**FAM129B (PH domain-containing protein), Gallus gallus**

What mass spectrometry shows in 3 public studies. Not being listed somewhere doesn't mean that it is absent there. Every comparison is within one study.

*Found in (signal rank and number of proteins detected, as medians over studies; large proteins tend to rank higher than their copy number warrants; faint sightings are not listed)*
- embryonic fibroblasts; no. 230 of 2300 (1 study)
- bursa of Fabricius (Gallus gallus with Reticuloendotheliosis virus); no. 870 of 5600 (1 study)
- chondrogenic micromass culture; no. 3000 of 5900 (1 study)

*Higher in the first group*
- day 15 vs day 1 of chondrogenic culture — chondrogenic micromass cultures from chicken embryonic limb bud chondroprogenitor cells — 4.4x (n=3)